**NCU05164 – Short chain dehydrogenase/reductase SDR in Neurospora crassa [Q7S8G9]**

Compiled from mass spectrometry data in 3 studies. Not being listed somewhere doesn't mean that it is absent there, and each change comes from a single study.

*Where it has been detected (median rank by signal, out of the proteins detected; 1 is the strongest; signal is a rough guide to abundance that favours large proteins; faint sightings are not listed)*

mycelium: rank 540 of 3600 (1 study)
conidia: rank 820 of 3600 (1 study)
cultured cells: rank 1000 of 3200 (2 studies, 840 to 1300)